**Macro domain containing protein (RHTO_03086), Rhodotorula toruloides**

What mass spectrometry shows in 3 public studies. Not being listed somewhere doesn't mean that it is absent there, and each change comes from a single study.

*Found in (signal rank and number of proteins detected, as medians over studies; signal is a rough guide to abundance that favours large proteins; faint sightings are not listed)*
• cultured cells [#1300 of 2800 (3 studies, 930 to 1400)]

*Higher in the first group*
• Rhodotorula toruloides CBS 14 cells grown in batch bioreactor cultures under nitrogen limitation; xylose vs glucose as sole carbon source: 1.7x (n=3)
• Rhodotorula toruloides cells grown on xylose in batch bioreactors; 168 h late stationary phase vs 48 h exponential phase: 1.5x (n=3)